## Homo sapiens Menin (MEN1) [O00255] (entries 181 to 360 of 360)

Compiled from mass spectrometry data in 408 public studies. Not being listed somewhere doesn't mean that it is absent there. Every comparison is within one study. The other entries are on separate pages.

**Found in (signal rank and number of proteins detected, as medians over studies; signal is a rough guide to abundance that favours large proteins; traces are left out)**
- MCF10A cells; #4000 of 6300 (3 studies, 3900 to 4700)
- SK-MEL-28 cells; #5200 of 11000 (1 study)
- BT-549 cells; #4200 of 7200 (2 studies, 3500 to 5000)
- Ewing sarcoma xenograft tumors (Homo sapiens with Mus musculus); #3700 of 5600 (1 study)
- foreskin fibroblasts; #4700 of 9000 (1 study)
- peripheral blood leukemia cells; #3800 of 5600 (3 studies, 3000 to 4000)
- JJN-3 cells; #4600 of 8400 (1 study)
- KM12 cells; #4100 of 6700 (1 study)
- LS180 cells; #5300 of 11000 (1 study)
- SK-BR-3 cells; #3800 of 5600 (1 study)
- TT cells; #4600 of 8100 (1 study)
- A375R cells; #3800 of 5600 (1 study)
- HCT116 cells; #4200 of 6700 (14 studies, middle half 3600 to 4400)
- hTERT RPE-1 cells; #4300 of 7100 (1 study)
- LNCaP cells; #4400 of 7400 (2 studies, 4100 to 4700)
- renal proximal tubular epithelial cells; #4500 of 7500 (1 study)
- SKOV3-IP1 cells; #4100 of 6300 (1 study)
- vertebra bone marrow; #3800 of 5400 (1 study)
- bone marrow plasma cells; #4000 of 5900 (1 study)
- SW620 cells; #4300 of 6800 (3 studies, 3500 to 5000)
- A431 cells; #4600 of 8000 (2 studies, 4500 to 4800)
- MM.1S cells; #4400 of 7000 (3 studies, 3800 to 4700)
- KBM-7 cells; #4500 of 7500 (1 study)
- leukemic stem/progenitor cells; #4600 of 7800 (1 study)
- kidney tubular epithelial cells; #5000 of 9200 (1 study)
- cultured cancer cells; #4800 of 8300 (1 study)
- lentoid bodies; #4900 of 8700 (1 study)
- iPSC-derived cardiac cells; #4300 of 6800 (1 study)
- cortical organoids; #4100 of 6100 (1 study)
- DAOY cells; #4400 of 7000 (1 study)
- A549 cells; #4700 of 7900 (9 studies, middle half 4000 to 4900)
- HaCaT cells (Homo sapiens with Human alphaherpesvirus 1); #4000 of 5800 (1 study)
- cardiac organoids; #4300 of 6600 (1 study)
- glioblastoma cells; #5000 of 8700 (2 studies, 3800 to 6200)
- ARPE-19 cells; #4800 of 8300 (1 study)
- IMR-90 cells; #4600 of 7500 (1 study)
- induced neurons; #4700 of 7600 (3 studies, 3900 to 5400)
- LPS141 cells; #4400 of 6600 (1 study)
- cultured breast cell line; #4500 of 6900 (1 study)
- lung; #5300 of 9800 (2 studies, 4700 to 5900)
- CD34+ hematopoietic stem/progenitor cells; #4500 of 7000 (1 study)
- pancreatic neuroendocrine neoplasm; #4500 of 7000 (1 study)
- SK-MEL-2 cells; #4400 of 6600 (1 study)
- 1BR3-hTERT cells; #4700 of 7400 (1 study)
- pancreas; #4400 of 6400 (1 study)
- midbrain organoids; #4400 of 6300 (1 study)
- embryoid bodies; #4700 of 7200 (1 study)
- GAMG cells; #4600 of 7000 (2 studies, 4500 to 4800)
- NCI-H929 cells; #5100 of 8500 (1 study)
- OV81.2 cells; #4700 of 7200 (1 study)
- iPSC-derived midbrain progenitor cells; #4600 of 6700 (1 study)
- valve interstitial cells; #4900 of 7600 (1 study)
- bone marrow mesenchymal stem cells; #4700 of 7100 (1 study)
- iPSC-derived astrocytes (Homo sapiens with JC polyomavirus); #4900 of 7600 (1 study)
- Ewing sarcoma cells; #4900 of 7300 (1 study)
- ovarian tumor; #5300 of 8100 (2 studies, 4600 to 5900)
- urothelial cells; #5100 of 7500 (1 study)
- urothelial cells (Homo sapiens with BK polyomavirus); #5100 of 7500 (1 study)
- prefrontal cortex; #5400 of 8500 (1 study)
- placenta barrier model; #5000 of 7200 (1 study)
- H441 cells; #5100 of 7600 (1 study)
- brain endothelial cells; #5500 of 8500 (1 study)
- aortic endothelial cells; #5600 of 8600 (1 study)
- LS1034 cells; #5400 of 7900 (1 study)
- SNU-C5 cells (Homo sapiens with Escherichia coli); #5800 of 9100 (1 study)
- endothelial colony forming cells; #5600 of 8300 (1 study)
- SNU-C5 cells; #5500 of 8000 (1 study)
- RC-K8 cells; #5500 of 7800 (1 study)
- lung endothelial cells; #5700 of 8500 (1 study)
- kidney endothelial cells; #5800 of 8500 (1 study)
- liver endothelial cells; #5800 of 8400 (1 study)
- cardiac endothelial cells; #5800 of 8400 (1 study)
- head and neck squamous cell carcinoma tumor; #6400 of 9200 (1 study)

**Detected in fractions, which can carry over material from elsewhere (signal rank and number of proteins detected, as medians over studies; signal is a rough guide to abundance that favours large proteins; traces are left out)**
- Huh7 cells, nucleus; #790 of 4200 (1 study)
- RPE1 cells, chromatin; #920 of 4600 (1 study)
- U2OS cells, chromatin; #1000 of 3600 (2 studies, 780 to 1200)
- foreskin fibroblasts, nucleus; #1100 of 4500 (1 study)
- HEK293F cells, nucleus; #1300 of 5100 (1 study)
- HEK293 cells, chromatin; #1200 of 4500 (1 study)
- glioblastoma cells, mitochondria-associated membranes; #2200 of 7500 (1 study)

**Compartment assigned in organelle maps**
- nucleus; NCI-H1975 cells, NCI-H2009 cells, Flp-In 293 cells, HEK293 cells, iNeurons
- nucleus, including nucleolus; HCC827 cells, MCF7 cells, NCI-H322 cells, U251 cells

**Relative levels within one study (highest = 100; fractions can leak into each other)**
- HCC1599 cells 100, HCC2157 cells 93, MDA-MB-453 cells 72, MDA-MB-231 cells 68, down to BT-549 cells 54
- embryonic stem cells 100, embryoid bodies 75, foreskin fibroblasts 50
- SU.86.86 cells 100, KYSE-270 cells 65, COR-L24 cells 59, TT cells 45
- induced pluripotent stem cells 100, iPSC-derived endothelial cells 23, HUVEC 16
- HEK293T cells 100, HCT116 cells 78, U2OS cells 73, RPE1 cells 51
- Jurkat cells 100, SK-MEL-147 cells 79, NCI-H1975 cells 77, K562 cells 69, down to A431 cells 45
- fractions of neural stem cells: nucleus 100, whole 29, cytosol 17
- MOLM-16 cells 100, K562 cells 63, NOMO-1 cells 46
- fractions of HEK293T cells: microsomes 100, whole 55, REEP5-positive ER membrane vesicles 42
- fractions of HEK293T cells: microsomes 100, SEC61b-positive ER membrane vesicles 54, whole 50

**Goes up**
- DZNep vs vehicle, SARS-CoV-2 infected — human A549-ACE2 cells — 1.6x (n=4)
- day 25 vs day 0 of differentiation — human cerebral organoids derived from stem cells — 1.9x (n=4)
- invasive carcinoma vs FOXJ1-negative epithelium — laser-microdissected epithelial cells from human fallopian tube lesions and high-grade serous carcinoma — 1.6x (n=6)
- chronic heat stress 39 °C for 1 day vs 37 °C, wild type — human HEK293T cells — 1.8x (n=3)
- MG132 vs DMSO in cysteine-free medium — human HEK293T cells — 2.7x (n=4)
- MLN4924 vs DMSO in cysteine-free medium — human HEK293T cells — 2.2x (n=4)
- 25 µM mitragynine (24 h) vs DMSO vehicle — human HT-29 colorectal adenocarcinoma cells — 2.9x (n=5)
- 50 µM mitragynine (24 h) vs DMSO vehicle — human HT-29 colorectal adenocarcinoma cells — 2.3x (n=5)
- iPSC 201B7 vs parental dermal fibroblasts — human induced pluripotent stem cells 201B7 vs human dermal fibroblasts HDF1388 in culture — 2.7x (n=3)
- large cell neuroendocrine carcinoma vs adenocarcinoma — early-stage non-small cell lung cancer tumours — 1.6x (n=10)
- 12 h after enzymatic dissociation vs undissociated monolayer — human induced pluripotent stem cell-derived retinal pigment epithelium monolayers — 1.4x (n=3)
- 48 h after enzymatic dissociation vs undissociated monolayer — human induced pluripotent stem cell-derived retinal pigment epithelium monolayers — 1.7x (n=3)
- 10 µM TBBPA vs DMSO (8 days) — in vitro differentiated human SGBS adipocytes — 1.9x (n=4)
- 10 µM TCBPA vs DMSO (8 days) — in vitro differentiated human SGBS adipocytes — 2.2x (n=4)

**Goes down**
- 22Rv1 prostate cancer cells vs benign RWPE-1 cells, both in MEM — human 22Rv1 prostate cancer cells vs human RWPE-1 benign prostate epithelial cells — 1.9x (n=3)
- bleomycin (60 ug/mL, 72 h) vs DMSO control — human A549 lung adenocarcinoma cells — 1.6x (n=5)
- EBV infection (4 days) vs uninfected — primary B cells isolated from human peripheral blood and cultured — 2.1x (n=3)
- EBV infection (7 days) vs uninfected — primary B cells isolated from human peripheral blood and cultured — 2.3x (n=3)
- EBV infection (14 days) vs uninfected — primary B cells isolated from human peripheral blood and cultured — 2.4x (n=3)
- EBV infection (28 days) vs uninfected — primary B cells isolated from human peripheral blood and cultured — 2.2x (n=3)
- goblet cells vs stem cells — goblet cells of human colon organoids grown in vitro vs stem cells of human colon organoids grown in vitro — 1.6x (n=3)
- embryoid body differentiation vs undifferentiated stem cells — embryoid bodies differentiated from human HS980 embryonic stem cells vs human HS980 embryonic stem cells — 1.3x (n=3)
- 5 µM FRB44 vs untreated — patient-derived GNS166 glioma stem cells cultured as adherent neural stem cell cultures — 1.6x (n=4)
- YRDC knockdown vs control knockdown, both in high threonine medium — human GSC456 glioblastoma stem cells — 1.6x (n=4)
- 14 days on 3D PDMS scaffolds vs day 0 — CD34-positive hematopoietic stem cells from mobilized peripheral blood of healthy donors, expanded in vitro — 1.5x (n=4)
- miR-940 overexpression vs control pre-miR transfection — human HT-1080 fibrosarcoma cells — quantified only in control miR (n=4)
- replicative senescent vs proliferative — NP-40-insoluble fraction of human IMR90 lung fibroblasts — 1.8x (n=4)
- replicative senescent vs proliferative — total lysate of human IMR90 lung fibroblasts — 1.6x (n=4)
- Inflachromene (5 days) vs untreated — proliferative early-passage human IMR90 lung fibroblasts — 1.6x (n=3)
- induced hepatocytes vs iPSCs, both control — induced hepatocytes differentiated from human iPSCs in culture vs human induced pluripotent stem cells — 4x (n=5)
- day 60 vs day 5 of maturation, cTnC D65A mutant — human iPSC-derived cardiomyocytes — quantified only in D65A day 5 (n=3)
- iPSC-derived endothelial cells (day 21) vs undifferentiated iPSCs — human iPSC-derived endothelial cells vs human induced pluripotent stem cells — 4.1x (n=3)
- day 21 of neuronal differentiation vs undifferentiated iPSCs — human KOLF2.1J iPSCs differentiated into neurons in culture — 1.8x (n=5)
- day 28 of neuronal differentiation vs undifferentiated iPSCs — human KOLF2.1J iPSCs differentiated into neurons in culture — 4.3x (n=5)
- day 1 vs day 0 of doxycycline-induced NGN3 differentiation — human NGN3-inducible iPSC-derived neurons (NGN3m line) differentiated in culture — 1.6x (n=3)
- day 11 of differentiation vs day 0 iPSCs — human Ff-I01 iPSCs differentiated into hepatocyte-like cells in 2D culture — 1.4x (n=3)
- day 13 of differentiation vs day 0 iPSCs — human Ff-I01 iPSCs differentiated into hepatocyte-like cells in 2D culture — 1.5x (n=3)
- day 21 of differentiation vs day 0 iPSCs — human Ff-I01 iPSCs differentiated into hepatocyte-like cells in 2D culture — 2.3x (n=3)
- heat shock (0 h recovery) vs mock shock — NP-40-soluble proteins of human K562 cells — 2.1x (n=3)
- 10 nM R1881 vs ethanol vehicle — human LNCaP cells grown in charcoal-stripped serum medium — 1.9x (n=3)
- classical Hodgkin lymphoma cells vs small lymphocytic lymphoma cells — laser-microdissected cells from FFPE lymph node tissue of a patient with composite lymphoma — 2.2x (n=4, technical repeats)
- STARD7 shRNA knockdown vs control shRNA — human MCF7 breast cancer cells — 1.9x (n=3)
- palbociclib (7 days) vs DMSO, in serum-containing medium — human MDA-MB-231 breast cancer cells — 1.7x (n=2)
- palbociclib (7 days) vs DMSO, serum-free medium for the last 24 h — human MDA-MB-231 breast cancer cells — 1.7x (n=3)
- RMC-7977 (168 h) vs DMSO — human PANC-1 pancreatic cancer cells — 1.5x (n=3)
- hypoxia (1% O2, 24 h) vs normoxia (20% O2, 24 h) — primary proximal tubular epithelial cells cultured from human kidney — 1.4x (n=3)
- day 3 vs day 0 of neuronal induction, 2D culture — human ReNcell neural stem cells differentiated into neurons — 1.4x (n=2)
- day 8 vs day 0 of neuronal induction, 2D culture — human ReNcell neural stem cells differentiated into neurons — 1.7x (n=2)
- day 18 vs day 0 of neuronal induction, 2D culture — human ReNcell neural stem cells differentiated into neurons — 1.9x (n=2)
- day 3 vs day 0 of neuronal induction, 3D culture — human ReNcell neural stem cells differentiated into neurons — 1.4x (n=2)
- differentiation for 10 days vs undifferentiated, wild type — human SH-SY5Y neuroblastoma cells — 2x (n=3)
- 10-fold excess cysteine vs complete medium (24 h) — human SKBR3 cells — 3.7x (n=3)
- Semliki Forest virus infection vs mock — human THP-1 cells — 2.3x (n=4)

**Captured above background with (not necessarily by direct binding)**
- RBBP5 IP vs IgG control IP — endogenous immunoprecipitations from human HEK293T cells — quantified only in RBBP5 IP (n=3)
- Af1521 beads vs empty beads, with wild-type PARP14 expressed — Af1521 macrodomain pull-downs from human HEK293T cells expressing YFP-PARP14 vs empty control-bead pull-downs from human HEK293T cells expressing YFP-PARP14 — quantified only in WT Af1521 (n=5, technical repeats)
- anti-menin IP vs beads without antibody — anti-menin immunoprecipitation from human Hs 578T cells — 230x (n=3)
- Menin-GFP pull-down vs control beads, untreated — anti-GFP pull-downs from nuclear extracts of human MOLM13 cells expressing Menin-GFP — quantified only in Menin-GFP (n=2)
- Menin-GFP pull-down vs control agarose beads, untreated cells — nuclear extract pull-downs from human MV4-11 cells expressing doxycycline-induced Menin-GFP — quantified only in Menin-GFP (n=3)
- Menin-GFP pull-down vs control agarose beads, VTP-50469 treated cells — nuclear extract pull-downs from human MV4-11 cells expressing doxycycline-induced Menin-GFP — quantified only in VTP Menin-GFP (n=3)

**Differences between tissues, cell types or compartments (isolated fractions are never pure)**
- nucleus vs cytosol, resting cells — Homo sapiens CD4+ T cells — 8x higher (n=3)
- isolated cerebral vessels vs bulk cortical tissue — cortical brain tissue of healthy adult humans — 4.6x higher (n=4)
- nucleus vs cytoplasm in mock-infected cells — Homo sapiens cultured cells — quantified only in mock nucleus (n=4)
- foreskin fibroblasts vs H9 embryonic stem cells — Homo sapiens — 1.7x lower (n=3)
- foreskin fibroblasts vs HS980 embryonic stem cells — Homo sapiens — 1.9x lower (n=3)
- nuclear fraction vs cytoplasmic fraction — Homo sapiens HEK293F cells — 13x higher (n=4)
- microsomes vs cell lysate — human HEK293T cells expressing cleavable epitope-tagged REEP5 — 1.7x higher (n=3)
- microsomes vs cell lysate — human HEK293T cells expressing cleavable epitope-tagged SEC61b — 1.9x higher (n=3)
- HUVECs vs iPSCs — Homo sapiens — 6.3x lower (n=3)
- hiPS cells vs HEK293 cells, both carrying inducible KRAB-dCas9 — Homo sapiens — 4.8x lower (n=3)
- neurites vs somata, wild-type ZNF804A — Homo sapiens iPSC-derived cortical neurons — 3.7x lower (n=5)
- CD44-negative GLAST-negative oligodendrocyte-like cells vs CD44-positive GLAST-positive astrocyte-like cells — sorted cells of the IDH1-mutant astrocytoma-derived line LGG275 after growth factor withdrawal — 1.8x higher (n=3)
- nucleus vs whole cell input — human neural stem cells — 3.3x higher (n=4)
- nucleus vs cytosol — human neural stem cells — 5.7x higher (n=4)

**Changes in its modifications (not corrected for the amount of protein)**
- K502 acetylation (O00255): MS-275 (3 µM, 24 h) vs untreated — human HAP1 cells — 1.5x higher (n=3)
- K502 acetylation (O00255): HDAC3 knockout with catalytically inactive HDAC3 vs wild type — human HAP1 cells — 1.3x higher (n=3)
- K502 acetylation (O00255): KANSL2 knockout vs wild type — human JJN3 multiple myeloma cells — 1.6x lower (n=4)
- S487 phosphorylation (O00255): 30 min anti-IgM stimulation vs unstimulated, both with DMSO solvent — human BL-2 Burkitt lymphoma cells — 1.6x higher (n=2)
- S487 phosphorylation (O00255): 10% serum (10 min) vs untreated — human BT-474 cells — 3.1x higher (n=4)
- S487 phosphorylation (O00255): 10% serum (10 min) vs untreated — human DLD-1 cells — 3.2x higher (n=4)
- S487 phosphorylation (O00255): 10% serum (10 min) vs untreated — human HaCaT cells — 3.1x higher (n=4)
- S487 phosphorylation (O00255): glucagon vs vehicle — human hepatocellular carcinoma cells, phosphopeptide-enriched — 7.3x higher (n=4)
- S487 phosphorylation (O00255): EGF 5 nM (10 min) vs unstimulated in LTED cells — human MCF7 breast cancer cells — 5.2x higher (n=3)
- S487 phosphorylation (O00255): 10% serum (10 min) vs untreated — human MIA PaCa-2 cells — 2.4x higher (n=4)
- S487 phosphorylation (O00255): 8 days vs 0 min of differentiation — human pluripotent stem cells differentiating into cerebral organoids — 1.6x lower (n=4)
- S487 phosphorylation (O00255): additional 10% serum (10 min) vs untreated — human SU-DHL-4 cells — 1.8x higher (n=4)
- S487 phosphorylation (O00255): LB-100 (4 µM, 12 h) vs untreated — human SW-480 colorectal adenocarcinoma cells — 2.9x higher (n=4)
- T594 phosphorylation (O00255): 10% serum (10 min) vs untreated — human BT-474 cells — 8.9x higher (n=4)
- T594 phosphorylation (O00255): vvDD-IL2 vaccinia virus infection vs mock — human PANC-1 pancreatic carcinoma cells — 1.6x lower (n=4)